## ABHD18 Protein ABHD18 in Homo sapiens

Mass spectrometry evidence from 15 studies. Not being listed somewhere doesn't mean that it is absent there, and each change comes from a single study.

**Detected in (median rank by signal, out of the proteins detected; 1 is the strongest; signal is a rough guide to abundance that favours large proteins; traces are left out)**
• germinal vesicle oocytes  #700 of 6000 (1 study)
• 2-cell embryo  #1000 of 6100 (1 study)
• blastocyst  #1900 of 5800 (1 study)
• HCT116 cells  #4600 of 11000 (1 study)
• SK-MEL-28 cells  #4700 of 11000 (1 study)
• cardiac organoids  #4500 of 6600 (1 study)
• Huh7 cells  #6100 of 11000 (1 study)

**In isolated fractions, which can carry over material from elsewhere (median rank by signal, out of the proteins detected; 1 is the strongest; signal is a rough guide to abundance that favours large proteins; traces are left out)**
• HEK293T cells, mitochondria  #590 of 2700 (1 study)

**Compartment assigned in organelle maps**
• mitochondrion (UniProt gives secreted)  NCI-H2009 cells, HEK293 cells

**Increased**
• non-peripartum cardiomyopathy vs healthy donors — left ventricular myocardium of adult women — 1.9x (n=4)
• day 60 vs day 5 of maturation, wild type — human iPSC-derived cardiomyocytes — 2.2x (n=3)
• day 60 vs day 5 of maturation, cTnC D65A mutant — human iPSC-derived cardiomyocytes — 4.1x (n=3)
• 5 uM brequinar (24 h) vs DMSO — human PaTu-8902 pancreatic cancer cells — 1.5x (n=3)
• 500 nM brequinar (7 days) vs DMSO — human PaTu-8902 pancreatic cancer cells — 1.6x (n=3)
• 5 uM brequinar (7 days) vs DMSO — human PaTu-8902 pancreatic cancer cells — 1.4x (n=3)

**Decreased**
• IFN-beta deltaS13 10x vs mock — human A549 lung epithelial cells carrying an ISG15-promoter Renilla reporter (AIR cells) — 1.6x (n=3)
• doxycycline-induced SPG7 E409Q vs uninduced (DMSO) — human HEK cells with inducible His-tagged SPG7 — 3.3x (n=5)
• compound T (48 h) vs DMSO — human LNCaP cells — 3.9x (n=3)
• long-term estrogen-deprived (LTED) vs parental, both serum-starved and unstimulated — human MCF7 breast cancer cells — quantified only in parental 0 min (n=3)

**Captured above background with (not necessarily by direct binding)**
• EGFP-MAST1 truncation mast27 pull-down vs EGFP alone — GFP-Trap pull-downs from human HEK293 cells overexpressing EGFP-tagged constructs — 8.7x (n=3)
• EGFP-MAST1 truncation mast116 pull-down vs EGFP alone — GFP-Trap pull-downs from human HEK293 cells overexpressing EGFP-tagged constructs — 11x (n=3)
• EGFP-MAST1 truncation mast168 pull-down vs EGFP alone — GFP-Trap pull-downs from human HEK293 cells overexpressing EGFP-tagged constructs — 10x (n=3)

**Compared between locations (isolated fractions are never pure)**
• nucleus vs cytosol, resting cells — Homo sapiens CD4+ T cells — 4.4x higher (n=3)
• membrane/organelle fraction vs cytosol, resting cells — Homo sapiens CD4+ T cells — 3.5x higher (n=3)